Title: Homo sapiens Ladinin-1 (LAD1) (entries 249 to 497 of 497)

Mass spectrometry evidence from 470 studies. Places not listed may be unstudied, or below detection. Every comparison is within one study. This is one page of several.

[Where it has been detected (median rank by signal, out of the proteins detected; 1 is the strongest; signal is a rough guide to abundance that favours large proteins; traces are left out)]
* HCC1937 cells	#2500 of 4100 (1 study)
* naive pluripotent stem cells	#2600 of 4300 (1 study)
* MIA PaCa-2 cells	#3700 of 8600 (1 study)
* induced hepatocytes	#3100 of 5900 (1 study)
* Huh7 cells (Homo sapiens with Severe acute respiratory syndrome coronavirus 2)	#3200 of 5900 (2 studies, 1900 to 4400)
* A375 cells	#3600 of 7400 (4 studies, 2300 to 3700)
* HepAD38 cells	#2800 of 4400 (1 study)
* iPSC-derived cardiomyocyte differentiation culture	#2800 of 4400 (1 study)
* CaOV3 cells	#3100 of 5000 (1 study)
* iPSC-derived cardiomyocytes	#4200 of 8800 (2 studies, 3800 to 4600)
* monocyte-derived macrophages	#3600 of 5800 (1 study)
* RKO cells	#4000 of 7000 (1 study)
* COR-L24 cells	#4500 of 8500 (1 study)
* foreskin fibroblasts	#4800 of 9000 (1 study)
* pluripotent stem cells	#3900 of 5600 (1 study)
* SK-MEL-2 cells	#4900 of 8000 (1 study)
* BT-549 cells	#4600 of 7000 (1 study)
* mammary xenograft tumor (Homo sapiens with Mus musculus)	#5200 of 8100 (1 study)
* OPM-2 cells	#5300 of 8100 (1 study)
* 1321N1 cells	#6200 of 11000 (1 study)
* 293T cells	#5200 of 7600 (1 study)
* SK-MEL-28 cells	#6300 of 11000 (1 study)
* 293T cells (Homo sapiens with Severe acute respiratory syndrome coronavirus 2)	#5300 of 7600 (1 study)
* NCI-H929 cells	#5600 of 8500 (1 study)
* Merkel cell carcinoma xenograft tumor (Homo sapiens with Mus musculus)	#7400 of 11000 (1 study)

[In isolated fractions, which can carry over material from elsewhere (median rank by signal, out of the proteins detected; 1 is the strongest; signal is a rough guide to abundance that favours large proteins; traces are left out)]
* stomach, ultrafiltrate below 10 kDa	#92 of 1700 (1 study)
* keratinocytes, integrin adhesion complexes	#190 of 1500 (1 study)
* colorectal cancer cell lines, culture medium	#350 of 4100 (1 study)
* pancreatic cancer cell lines, culture medium	#450 of 4100 (1 study)
* HNSCC cell lines, culture medium	#490 of 3000 (1 study)
* pancreatic cancer cell lines, cell surface	#530 of 3600 (1 study)
* MCF-12F cells, mitochondria	#420 of 2100 (1 study)
* HBEC34-KT cells, culture medium	#400 of 1400 (1 study)
* KM12L4a cells, culture medium	#650 of 2700 (1 study)
* HCT116 cells, membranes	#780 of 3800 (1 study)
* SK-BR-3 cells, membranes	#630 of 2500 (1 study)
* Huh7 cells, nucleus	#830 of 4200 (1 study)
* N/TERT keratinocytes, cell surface	#740 of 2800 (1 study)
* Huh7 cells, cytoplasm	#1200 of 5700 (1 study)
* cancer-associated fibroblasts, culture medium	#1100 of 4100 (1 study)
* LS1034 cells, culture medium	#1500 of 5700 (1 study)

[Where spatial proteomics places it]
* nucleus (UniProt gives secreted and extracellular space)	NCI-H1568 cells, NCI-H1975 cells, NCI-H2009 cells, NCI-H727 cells

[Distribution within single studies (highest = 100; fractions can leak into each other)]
* biliary tract cancer cell lines 100, upper aerodigestive tract cancer cell lines 63, esophagus cancer cell lines 53, large intestine cancer cell lines 53, down to pleura cancer cell lines 5
* ABC-1 cells 100, PC-3 cells 73, RERF-LC-KJ cells 16
* HCC70 cells 100, HCC1954 cells 99, HCC1187 cells 87, HCC1937 cells 78, down to BT-549 cells 34
* BT-20 cells 100, HCC38 cells 65, MCF7 cells 61, SUM149PT cells 59, down to MDA-MB-157 cells 21
* HCC1937 cells 100, SUM185PE cells 73, MDA-MB-468 cells 72, HCC1599 cells 53, down to BT-549 cells 22
* induced pluripotent stem cells 100, embryoid bodies 14, foreskin fibroblasts 7
* HT-29 cells 100, induced pluripotent stem cells 19, RKO cells 9
* embryonic stem cells 100, embryoid bodies 60, foreskin fibroblasts 55
* embryoid bodies 100, embryonic stem cells 80, foreskin fibroblasts 32
* A375 cells 100, SK-MEL-1 cells 3, SH-4 cells 3, G-361 cells 2
* SU.86.86 cells 100, KYSE-270 cells 66, TT cells 17, COR-L24 cells 8
* SK-BR-3 cells membranes 100, Caco-2 cells membranes 35, PNT2 cells membranes 13
* NUGC cells 100, MKN cells 76
* HCT116 cells 100, HEK293T cells 2, RPE1 cells 1, U2OS cells 1
* Hep3B cells 100, HepG2 cells 31, HuH-6 cells 22, Huh7 cells 18, down to SNU-182 cells 1
* A431 cells 100, MCF7 cells 81, SK-MEL-2 cells 9
* colorectal cancer cell lines culture medium 100, pancreatic cancer cell lines culture medium 98, cancer-associated fibroblasts culture medium 37, lung cancer cell lines culture medium 22
* SW1990 cells 100, AsPC-1 cells 83, Panc 10.05 cells 69, HPAC cells 58, down to MIA PaCa-2 cells 1
* Hep3B cells 100, HepG2 cells 31, Huh-6 cells 21, Huh7 cells 18, down to SNU-182 cells 1
* fractions of blood plasma: depleted of abundant proteins 100
* NIH:OVCAR-3 cells 100, IGROV1 cells 65, CaOV3 cells 20, KURAMOCHI cells 11
* MCF-12F cells mitochondria 100, MDA-MB-231 cells mitochondria 6, T47D cells mitochondria 4
* MCF10A cells 100, BT-549 cells 2, MDA-MB-231 cells 2

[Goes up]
* gemcitabine (20 nM, 24 h) vs untreated, in human A375 melanoma cells: 1.7× (n=3)
* primary colorectal cancer tumour vs normal colon tissue, in formalin-fixed paraffin-embedded tissue from colorectal cancer patients: 1.6× (n=16)
* colorectal cancer tumor vs adjacent normal tissue, in colon tissue from colorectal cancer patients: 3.2× (n=45)
* DAP5 shRNA knockdown vs non-targeting shRNA, in human H9 embryonic stem cells grown on Matrigel after passage on mouse feeder fibroblasts: 1.6× (n=4)
* neoplastic parenchyma vs histologically healthy acinar parenchyma, in microdissected parenchymal regions of pancreas from pancreatic ductal adenocarcinoma patients: 2.8× (n=9)
* BRG1 knockout after 8 months vs early time point, in human HCT116 colorectal cancer cells: 2.5× (n=2)
* 40 µM berberine vs DMSO control, in human HCT116 colon cancer cells: 2.1× (n=3, technical repeats)
* hypoxia (1% O2, 1 week) vs normoxia (21% O2), in human HEK293 wild-type cells: quantified only in Hypoxia (n=3)
* follistatin vs untreated, in human embryonic stem cell-derived skeletal muscle myotubes (GENEA016 line) differentiated in culture: 1.7× (n=3)
* 50 µM mitragynine (24 h) vs DMSO vehicle, in human HT-29 colorectal adenocarcinoma cells: 1.9× (n=5)
* day 1 vs day 0 of neuronal differentiation, in H9 human embryonic stem cells differentiating into induced neurons by NGN2 induction: 3.3× (n=2)
* day 2 vs day 0 of neuronal differentiation, in H9 human embryonic stem cells differentiating into induced neurons by NGN2 induction: 2× (n=2)
* iPSC 201B7 vs parental dermal fibroblasts, in human induced pluripotent stem cells 201B7 vs human dermal fibroblasts HDF1388 in culture: quantified only in iPSC (n=3)
* day 17 of differentiation vs day 0, in human induced pluripotent stem cells differentiated into keratinocytes in culture: 1.8× (n=5)
* passage 0 vs day 17 of differentiation, in human induced pluripotent stem cells differentiated into keratinocytes in culture: 2.6× (n=5)
* day 13 of differentiation vs day 0 iPSCs, in human Ff-I01 iPSCs differentiated into hepatocyte-like cells in 2D culture: 1.7× (n=3)
* day 17 of differentiation vs day 0 iPSCs, in human Ff-I01 iPSCs differentiated into hepatocyte-like cells in 2D culture: 7.3× (n=2)
* day 21 of differentiation vs day 0 iPSCs, in human Ff-I01 iPSCs differentiated into hepatocyte-like cells in 2D culture: 9.2× (n=3)
* differentiation day 1 (24 h) vs proliferating myoblasts (day -1), in immortalized human KM155C25 skeletal muscle satellite cells: 1.9× (n=3)
* differentiation day 2 (48 h) vs proliferating myoblasts (day -1), in immortalized human KM155C25 skeletal muscle satellite cells: 2.8× (n=3)
* differentiation day 3 (72 h) vs proliferating myoblasts (day -1), in immortalized human KM155C25 skeletal muscle satellite cells: 2.8× (n=3)
* differentiation day 4 (96 h) vs proliferating myoblasts (day -1), in immortalized human KM155C25 skeletal muscle satellite cells: 2.7× (n=3)
* severe alcohol-related hepatitis vs healthy liver, in RIPA-soluble protein fraction of human liver tissue: 1.9× (n=11)
* lung tumor vs normal tumor-adjacent tissue, in lung tissue of non-small cell lung cancer patients: 2.5× (n=25)
* FGF2 (24 h) vs control, in human MCF-7 breast cancer cells: 2× (n=3)
* FGF4 (24 h) vs control, in human MCF-7 breast cancer cells: 1.6× (n=3)
* M1 polarization (LPS + IFN-gamma) vs M2 polarization (IL-4 + IL-13), in in vitro polarized macrophages derived from blood monocytes of healthy donors: quantified only in M1 macrophages (n=3)
* pancreatic ductal adenocarcinoma vs normal, in formalin-fixed paraffin-embedded pancreas tissue from people: 2.1× (n=9)
* day 59 duct-like organoids vs day 13 pancreatic progenitors, in pancreatic cells differentiated in vitro from human embryonic stem cell line HUES8: 5.3× (n=3)
* long-term zinc treatment vs untreated, in human PC-3 prostate cancer cells: 73× (n=3)
* cisplatin-induced drug-resistant cells vs parental, in single human PC3 prostate cancer cells: 1.8× (n=72)
* 500 nM decitabine vs untreated, in human SKOV3-IP1 ovarian cancer cells: 36× (n=3)
* SW620 vs SW480 cells, in human SW620 colorectal adenocarcinoma cells vs human SW480 colorectal adenocarcinoma cells: 1.5× (n=3)
* BAP1 overexpression vs control, in trophoblast organoids derived from human trophoblast stem cells: 1.5× (n=3)

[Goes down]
* long-term zinc treatment vs untreated, in human 22Rv1 prostate cancer cells: 4× (n=3)
* 22Rv1 prostate cancer cells vs benign RWPE-1 cells, both in MEM, in human 22Rv1 prostate cancer cells vs human RWPE-1 benign prostate epithelial cells: 5.1× (n=3)
* gemcitabine plus JNK-IN-8 vs gemcitabine alone, in human A375 melanoma cells: 1.5× (n=3)
* BRAF-inhibitor-resistant A375R vs parental A375, both DMSO-treated, in BRAF-inhibitor-resistant human A375R melanoma cells selected with PLX4032 vs human A375 melanoma cells: quantified only in A375 DMSO (n=4)
* BT-549 triple-negative breast cancer cells vs non-tumorigenic MCF-10A cells, in human BT-549 breast cancer cells vs human MCF-10A breast epithelial cells: 45× (n=9)
* 3D culture vs 2D culture, in human C3A hepatocellular carcinoma cells: 1.8× (n=3)
* inflamed Crohn's disease vs non-IBD control, in colon mucosa from surgical resections of humans: 2× (n=8)
* cortical organoids (IDMA medium) vs undifferentiated iPSCs, in 10-week cortical organoids differentiated from human induced pluripotent stem cells vs human induced pluripotent stem cells (UCLiOO017-A-1 line): quantified only in iPSC (n=3)
* embryoid bodies vs iPSCs, in embryoid bodies differentiated from human hi12 iPSCs vs human hi12 induced pluripotent stem cells: 7.1× (n=3)
* embryoid body differentiation vs undifferentiated stem cells, in embryoid bodies differentiated from human H9 embryonic stem cells vs human H9 embryonic stem cells: 1.7× (n=3)
* Barrett's esophagus vs normal esophagus, in esophageal biopsies from humans: 3.2× (n=5)
* STIL vs FOXJ1-negative epithelium, in laser-microdissected epithelial cells from human fallopian tube lesions and high-grade serous carcinoma: 1.6× (n=8)
* V8 protease (24 h) vs vehicle control, in culture medium of human HaCaT keratinocytes: 1.9× (n=5)
* gefitinib-resistant HCC827/GR vs parental HCC827, in human HCC827 lung adenocarcinoma cells: 2.2× (n=3)
* MERS-CoV infection (24 h) vs mock, in human Huh7 hepatoma cells: 1.5× (n=3)
* Ngn2-induced neurons (18 days) vs hiPSCs, in human hiPSC-derived Ngn2-induced neurons vs human hiPSCs: 50× (n=2)
* day 6 vs day 0 of neuronal differentiation, in H9 human embryonic stem cells differentiating into induced neurons by NGN2 induction: 2.8× (n=2)
* day 8 vs day 0 of neuronal differentiation, in H9 human embryonic stem cells differentiating into induced neurons by NGN2 induction: 7.9× (n=2)
* day 10 vs day 0 of neuronal differentiation, in H9 human embryonic stem cells differentiating into induced neurons by NGN2 induction: 12× (n=2)
* day 12 vs day 0 of neuronal differentiation, in H9 human embryonic stem cells differentiating into induced neurons by NGN2 induction: 11× (n=2)
* day 7 of neuronal induction vs undifferentiated iPSCs, in human iPSC-derived cells carrying doxycycline-inducible NGN2, cultured feeder-free: quantified only in iPSC (n=3)
* day 14 of neuronal induction vs undifferentiated iPSCs, in human iPSC-derived cells carrying doxycycline-inducible NGN2, cultured feeder-free: quantified only in iPSC (n=3)
* day 7 of neuronal differentiation vs undifferentiated iPSCs, in human KOLF2.1J iPSCs differentiated into neurons in culture: quantified only in day 0 (n=5)
* day 10 of neuronal differentiation vs undifferentiated iPSCs, in human KOLF2.1J iPSCs differentiated into neurons in culture: quantified only in day 0 (n=5)
* day 14 of neuronal differentiation vs undifferentiated iPSCs, in human KOLF2.1J iPSCs differentiated into neurons in culture: quantified only in day 0 (n=5)
* day 28 of neuronal differentiation vs undifferentiated iPSCs, in human KOLF2.1J iPSCs differentiated into neurons in culture: quantified only in day 0 (n=5)
* chromophobe renal cell carcinoma tumour vs adjacent healthy kidney tissue, in adjacent non-tumour kidney tissue from patients with chromophobe renal cell carcinoma: quantified only in healthy kidney (n=10)
* hepatocellular carcinoma vs intrahepatic cholangiocarcinoma on normal liver, in fresh-frozen tumour tissue from patients with liver or bile duct cancers: 4× (n=6)
* LNCaP prostate cancer cells vs benign RWPE-1 cells, both in MEM, in human LNCaP prostate cancer cells vs human RWPE-1 benign prostate epithelial cells: 4.2× (n=3)
* large cell neuroendocrine carcinoma vs adenocarcinoma, in early-stage non-small cell lung cancer tumours: 1.5× (n=10)
* lung adenocarcinoma vs squamous cell carcinoma, in formalin-fixed paraffin-embedded non-small cell lung cancer tissue: 1.6× (n=14)
* TGF-β1 (10 days) vs untreated, in human MCF10A cells: 2.3× (n=2)
* co-culture with neural progenitor cells vs spheroids alone, in human MCF-7 breast cancer cells FACS-sorted from 3D spheroids: 3.1× (n=4)
* STARD7 shRNA knockdown vs control shRNA, in human MCF7 breast cancer cells: 1.9× (n=3)
* long-term estrogen deprivation vs parental regular medium, in human MCF7 breast cancer cells: 1.5× (n=3)
* MDA-MB-231 triple-negative breast cancer cells vs non-tumorigenic MCF-10A cells, in human MDA-MB-231 breast cancer cells vs human MCF-10A breast epithelial cells: 46× (n=9)
* metformin vs no metformin, both with IFN-gamma, in human monocyte-derived macrophages: 2.4× (n=8)
* IFN-γ (24 h) vs no IFN-γ, both with PTP4A1 siRNA, in human NCI-H1944 lung adenocarcinoma cells: 1.6× (n=3)
* IFN-γ (48 h) vs no IFN-γ, both with PTP4A1 siRNA, in human NCI-H1944 lung adenocarcinoma cells: 1.5× (n=3)
* day 21 neural stem cells vs day 0 iPSCs, in 3D neural stem cell spheroids derived from human SBAD2 iPSCs by neural induction vs human SBAD2 induced pluripotent stem cells: quantified only in hiPSC D0 (n=5)
* PC3 prostate cancer cells vs benign RWPE-1 cells, both in MEM, in human PC3 prostate cancer cells vs human RWPE-1 benign prostate epithelial cells: 5.9× (n=3)
* 12 h after enzymatic dissociation vs undissociated monolayer, in human induced pluripotent stem cell-derived retinal pigment epithelium monolayers: 1.5× (n=3)
* 48 h after enzymatic dissociation vs undissociated monolayer, in human induced pluripotent stem cell-derived retinal pigment epithelium monolayers: 2.3× (n=3)
* 2 days after wounding vs 1 day after wounding, in full-thickness skin biopsies from leg wounds of healthy older adults: 1.8× (n=14)
* EPEC-1 infection (2 h) vs uninfected, in human SNU-C5 colorectal cancer cells: 1.3× (n=2)
* EPEC-1 TirAA infection (2 h) vs uninfected, in human SNU-C5 colorectal cancer cells: 1.4× (n=2)
* 4 days vs 0 min of differentiation, in human pluripotent stem cells differentiating into cerebral organoids: 2.2× (n=4)
* 8 days vs 0 min of differentiation, in human pluripotent stem cells differentiating into cerebral organoids: 2× (n=4)

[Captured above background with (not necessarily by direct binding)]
* HA-PEAK3 pull-down vs empty vector pull-down, both with EGF for 5 min, in anti-HA pull-downs from human MCF-10A cells: 2.1× (n=3)
* MFN2 pull-down vs IgG control pull-down, in wild-type cells, in anti-MFN2 immunoprecipitations from human MShef11 embryonic stem cells vs anti-IgG control immunoprecipitations from human MShef11 embryonic stem cells: 2.7× (n=3)

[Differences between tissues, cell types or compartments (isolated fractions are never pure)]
* CAF secretome vs colorectal cancer cell secretome, in Homo sapiens culture medium: 2.4× lower (n=9)
* cultured fibroblasts vs cultured keratinocytes, in Homo sapiens: quantified only in keratinocytes (n=5)
* epithelium overlying fibroblastic foci vs IPF alveoli, in laser-capture microdissected formalin-fixed lung tissue from humans: 13× higher (n=11)
* fibroblasts vs iPSCs, in Homo sapiens: 14× lower (n=3)
* foreskin fibroblasts vs H9 embryonic stem cells, in Homo sapiens: 1.8× lower (n=3)
* foreskin fibroblasts vs HS980 embryonic stem cells, in Homo sapiens: 2.5× lower (n=3)
* hepatic stellate cells vs hepatocytes, in Homo sapiens: 15× lower (n=3)
* HepG2 cells vs PH5CH hepatocytes, in Homo sapiens: 1.9× higher (n=3)
* HLE cells vs PH5CH hepatocytes, in Homo sapiens: quantified only in PH5CH (n=3)
* HT-29 cells vs iPSCs, in Homo sapiens: 5.1× higher (n=3)
* HUVECs vs iPSCs, in Homo sapiens: quantified only in iPSC (n=3)
* hiPS cells vs HEK293 cells, both carrying inducible KRAB-dCas9, in Homo sapiens: 10× higher (n=3)
* KURAMOCHI vs NIHOVCAR3 cells, in Homo sapiens: 8.6× lower (n=6)
* MCF-7 vs HEK293 cells, in Homo sapiens: 42× higher (n=3)
* ductal organoids vs exocrine tissue, in Homo sapiens: 4.8× higher (n=2)
* islets vs exocrine tissue, non-pregnant, in Homo sapiens: 3.3× lower (n=6)
* PC3 vs 22RV1 cells, both vehicle controls in full medium, in Homo sapiens: quantified only in 22RV1 control (n=2)
* RKO cells vs iPSCs, in Homo sapiens: 2.2× lower (n=3)
* SCC-25 cells vs HSC-6 cells, in Homo sapiens: 2.4× higher (n=3)
* small extracellular vesicles vs cell lysate, in human SW480 colorectal cancer cells: 2.1× lower (n=3)
* large extracellular vesicles vs cell lysate, in human SW480 colorectal cancer cells: 1.8× lower (n=3)

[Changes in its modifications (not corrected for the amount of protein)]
* S121 phosphorylation (O00515): hypoxia and glucose deprivation vs normoxia and glucose-replete, in human 5637 bladder cancer cells: quantified only in 5637 normoxia (n=3)
* S121 phosphorylation (O00515): Salmonella infection (30 min) vs uninfected, in human HCT116 cells: 2.1× higher (n=3)
* S121 phosphorylation (O00515): LB-100 (4 µM, 12 h) vs untreated, in human SW-480 colorectal adenocarcinoma cells: 2.8× higher (n=4)
* S121 phosphorylation (O00515): ETC-159 (56 h) vs vehicle, in orthotopic xenograft tumours of human HPAF-II pancreatic cancer cells in NSG mice: 4.2× lower (n=5)
* S123 phosphorylation (O00515): hypoxia and glucose deprivation vs normoxia and glucose-replete, in human 5637 bladder cancer cells: 3.6× lower (n=3)
* S123 phosphorylation (O00515): Salmonella infection (30 min) vs uninfected, in human HCT116 cells: 2.4× higher (n=3)
* S123 phosphorylation (O00515): Salmonella infection for 2 h vs 30 min, in human HCT116 cells: 1.5× lower (n=3)
* S123 phosphorylation (O00515): 1 day vs 0 min of differentiation, in human pluripotent stem cells differentiating into cerebral organoids: 1.4× lower (n=4)
* S123 phosphorylation (O00515): 4 days vs 0 min of differentiation, in human pluripotent stem cells differentiating into cerebral organoids: 2.6× lower (n=4)
* S123 phosphorylation (O00515): 8 days vs 0 min of differentiation, in human pluripotent stem cells differentiating into cerebral organoids: 2.5× lower (n=4)
* S123 phosphorylation (O00515): LB-100 (4 µM, 12 h) vs untreated, in human SW-480 colorectal adenocarcinoma cells: 2.4× higher (n=4)
* S123 phosphorylation (O00515): ETC-159 (56 h) vs vehicle, in orthotopic xenograft tumours of human HPAF-II pancreatic cancer cells in NSG mice: 2.3× lower (n=5)
* S177 phosphorylation (O00515): 10% serum (10 min) vs untreated, in human HaCaT cells: 1.6× lower (n=4)
* S177 phosphorylation (O00515): cisplatin for 24 h vs untreated, V5 control cells, in human OVCAR5 ovarian cancer cells: 2.6× lower (n=4)
* S177 phosphorylation (O00515): cisplatin for 24 h vs untreated, V5-CT45 cells, in human OVCAR5 ovarian cancer cells: 3.2× lower (n=4)
* S177 phosphorylation (O00515): 4 days vs 0 min of differentiation, in human pluripotent stem cells differentiating into cerebral organoids: 3.9× lower (n=4)
* S177 phosphorylation (O00515): 8 days vs 0 min of differentiation, in human pluripotent stem cells differentiating into cerebral organoids: 4.5× lower (n=4)
* S201 phosphorylation (O00515): 10% serum (10 min) vs untreated, in human DLD-1 cells: 3.9× higher (n=4)
* S272 phosphorylation (O00515): 10% serum (10 min) vs untreated, in human DLD-1 cells: 2.1× lower (n=4)
* S272 phosphorylation (O00515): 10% serum (10 min) vs untreated, in human HaCaT cells: 2.2× lower (n=4)
* S272 phosphorylation (O00515): MRTX1257 (24 h) vs DMSO, in human SW837 colorectal cancer cells: 1.4× lower (n=4)
* S272 phosphorylation (O00515): trametinib (1 µM, 2 h) vs DMSO, in human WM239a melanoma cells stably expressing BRAF V600E: 11× lower (n=4)
* S301 phosphorylation (O00515): 10% serum (10 min) vs untreated, in human HaCaT cells: 1.5× lower (n=4)
* S301 phosphorylation (O00515): Salmonella infection (30 min) vs uninfected, in human HCT116 cells: 2.5× lower (n=3)
* S301 phosphorylation (O00515): Salmonella infection (2 h) vs uninfected, in human HCT116 cells: 3.4× lower (n=3)
* S301 phosphorylation (O00515): LB-100 (4 µM, 12 h) vs untreated, in human SW-480 colorectal adenocarcinoma cells: quantified only in LB-100 (n=4)
* S347 phosphorylation (O00515): 10% serum (10 min) vs untreated, in human HaCaT cells: 3.8× higher (n=4)
* S355 phosphorylation (O00515): MRTX1257 (24 h) vs DMSO, in human NCI-H358 lung cancer cells: 1.6× lower (n=4)
* S355 phosphorylation (O00515): 1 day vs 0 min of differentiation, in human pluripotent stem cells differentiating into cerebral organoids: 1.7× lower (n=4)
* S355 phosphorylation (O00515): 4 days vs 0 min of differentiation, in human pluripotent stem cells differentiating into cerebral organoids: 3.3× lower (n=4)
* S355 phosphorylation (O00515): 8 days vs 0 min of differentiation, in human pluripotent stem cells differentiating into cerebral organoids: 3.6× lower (n=4)
* S356 phosphorylation (O00515): 10% serum (10 min) vs untreated, in human BT-474 cells: 2.1× higher (n=4)
* S356 phosphorylation (O00515): 10% serum (10 min) vs untreated, in human DLD-1 cells: 2.1× higher (n=4)
* S356 phosphorylation (O00515): EGF 5 nM (10 min) vs unstimulated in TAMR cells, in human MCF7 breast cancer cells: 20× higher (n=3)
* S356 phosphorylation (O00515): cisplatin for 24 h vs untreated, V5-CT45 cells, in human OVCAR5 ovarian cancer cells: 1.7× higher (n=4)
* S356 phosphorylation (O00515): 1 day vs 0 min of differentiation, in human pluripotent stem cells differentiating into cerebral organoids: 1.5× lower (n=4)
* S356 phosphorylation (O00515): 4 days vs 0 min of differentiation, in human pluripotent stem cells differentiating into cerebral organoids: 2.3× lower (n=4)
* S356 phosphorylation (O00515): 8 days vs 0 min of differentiation, in human pluripotent stem cells differentiating into cerebral organoids: 2.5× lower (n=4)
* S356 phosphorylation (O00515): MRTX1257 (24 h) vs DMSO, in human SW837 colorectal cancer cells: 1.7× lower (n=4)
* S365 phosphorylation (O00515): LB-100 (4 µM, 12 h) vs untreated, in human SW-480 colorectal adenocarcinoma cells: 1.6× higher (n=4)
* S38 phosphorylation (O00515): hypoxia and glucose deprivation vs normoxia and glucose-replete, in human 5637 bladder cancer cells: 2.2× lower (n=3)
* S38 phosphorylation (O00515): 10% serum (10 min) vs untreated, in human DLD-1 cells: 3.4× higher (n=4)
* S38 phosphorylation (O00515): MRTX1257 (24 h) vs DMSO, in human NCI-H358 lung cancer cells: 1.6× lower (n=4)
* S38 phosphorylation (O00515): 10% serum (10 min) vs untreated, in human HaCaT cells: 6.4× higher (n=4)
* S38 phosphorylation (O00515): EGF 5 nM (10 min) vs unstimulated in TAMR cells, in human MCF7 breast cancer cells: 3.7× higher (n=3)
* S38 phosphorylation (O00515): cisplatin for 24 h vs untreated, V5-CT45 cells, in human OVCAR5 ovarian cancer cells: 3.7× higher (n=4)
* S38 phosphorylation (O00515): 1 day vs 0 min of differentiation, in human pluripotent stem cells differentiating into cerebral organoids: 1.4× lower (n=4)
* S38 phosphorylation (O00515): 4 days vs 0 min of differentiation, in human pluripotent stem cells differentiating into cerebral organoids: 2.4× lower (n=4)
* S38 phosphorylation (O00515): 8 days vs 0 min of differentiation, in human pluripotent stem cells differentiating into cerebral organoids: 1.8× lower (n=4)
* S38 phosphorylation (O00515): LB-100 (4 µM, 12 h) vs untreated, in human SW-480 colorectal adenocarcinoma cells: 7.9× higher (n=4)
* S38 phosphorylation (O00515): ETC-159 (56 h) vs vehicle, in orthotopic xenograft tumours of human HPAF-II pancreatic cancer cells in NSG mice: 5.1× higher (n=5)
* S39 phosphorylation (O00515): 10% serum (10 min) vs untreated, in human HaCaT cells: 2.2× higher (n=4)
* S39 phosphorylation (O00515): cisplatin for 24 h vs untreated, V5-CT45 cells, in human OVCAR5 ovarian cancer cells: 6.1× higher (n=4)
* S39 phosphorylation (O00515): LB-100 (4 µM, 12 h) vs untreated, in human SW-480 colorectal adenocarcinoma cells: quantified only in LB-100 (n=4)
* S39 phosphorylation (O00515): ETC-159 (56 h) vs vehicle, in orthotopic xenograft tumours of human HPAF-II pancreatic cancer cells in NSG mice: 2.3× higher (n=5)
* S394 phosphorylation (O00515): 10% serum (10 min) vs untreated, in human BT-474 cells: 2.4× lower (n=4)
* S394 phosphorylation (O00515): 10% serum (10 min) vs untreated, in human HaCaT cells: 1.7× higher (n=4)
* S394 phosphorylation (O00515): GLP-1 (100 nM) vs buffer with 10 mM glucose, in human pancreatic islets from an organ donor: 5.3× lower (n=4)
* S394 phosphorylation (O00515): 8 days vs 0 min of differentiation, in human pluripotent stem cells differentiating into cerebral organoids: 1.4× lower (n=4)
* S423 phosphorylation (O00515): 10% serum (10 min) vs untreated, in human HaCaT cells: 2.9× higher (n=4)
* S423 phosphorylation (O00515): long-term estrogen-deprived (LTED) cells in their own estrogen-free medium vs parental cells in normal medium, in human MCF7 breast cancer cells: 4.6× lower (n=3)
* S440 phosphorylation (O00515): 10% serum (10 min) vs untreated, in human DLD-1 cells: 2.9× lower (n=4)
* S440 phosphorylation (O00515): 10% serum (10 min) vs untreated, in human HaCaT cells: 4.7× higher (n=4)
* S468 phosphorylation (O00515): EGF 5 nM (10 min) vs unstimulated in LTED cells, in human MCF7 breast cancer cells: 11× higher (n=3)
* S473 phosphorylation (O00515): 10% serum (10 min) vs untreated, in human DLD-1 cells: 19× lower (n=4)
* S480 phosphorylation (O00515): 10% serum (10 min) vs untreated, in human BT-474 cells: 4.5× lower (n=4)
* S480 phosphorylation (O00515): 10% serum (10 min) vs untreated, in human DLD-1 cells: 2.4× lower (n=4)
* S485 phosphorylation (O00515): cisplatin for 24 h vs untreated, V5-CT45 cells, in human OVCAR5 ovarian cancer cells: 2.3× higher (n=4)
* S64 phosphorylation (O00515): 10% serum (10 min) vs untreated, in human DLD-1 cells: 4.2× higher (n=4)
* S64 phosphorylation (O00515): MRTX1257 (24 h) vs DMSO, in human NCI-H358 lung cancer cells: 3.3× lower (n=4)
* S64 phosphorylation (O00515): 10% serum (10 min) vs untreated, in human HaCaT cells: 4.5× higher (n=4)
* S64 phosphorylation (O00515): cisplatin for 24 h vs untreated, V5-CT45 cells, in human OVCAR5 ovarian cancer cells: 1.7× lower (n=4)
* S64 phosphorylation (O00515): 8 days vs 0 min of differentiation, in human pluripotent stem cells differentiating into cerebral organoids: 1.6× lower (n=4)
* S64 phosphorylation (O00515): LB-100 (4 µM, 12 h) vs untreated, in human SW-480 colorectal adenocarcinoma cells: 2.8× higher (n=4)
* S64 phosphorylation (O00515): MRTX1257 (24 h) vs DMSO, in human SW837 colorectal cancer cells: 1.7× lower (n=4)
* S64 phosphorylation (O00515): trametinib (1 µM, 2 h) vs DMSO, in human WM239a melanoma cells stably expressing BRAF V600E: 5× lower (n=4)
* S64 phosphorylation (O00515): ETC-159 (56 h) vs vehicle, in orthotopic xenograft tumours of human HPAF-II pancreatic cancer cells in NSG mice: 2× higher (n=5)
* T19 phosphorylation (O00515): LB-100 (4 µM, 12 h) vs untreated, in human SW-480 colorectal adenocarcinoma cells: 1.5× higher (n=4)
* T40 phosphorylation (O00515): MRTX1257 (24 h) vs DMSO, in human SW837 colorectal cancer cells: 1.9× lower (n=4)